**S-(hydroxymethyl)glutathione dehydrogenase (GLYMA_03G168700) in Glycine max**

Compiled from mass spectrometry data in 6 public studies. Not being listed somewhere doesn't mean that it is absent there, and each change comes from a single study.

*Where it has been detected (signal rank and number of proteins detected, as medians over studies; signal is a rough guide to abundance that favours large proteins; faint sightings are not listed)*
miso (microbial community with Glycine max); #140 of 1200 (1 study)
tofu; #150 of 1300 (1 study)
root; #350 of 5500 (1 study)
radicle; #310 of 3100 (1 study)
leaf (Glycine max with Tetranychus urticae); #190 of 840 (1 study)
leaf; #380 of 1800 (3 studies, 210 to 590)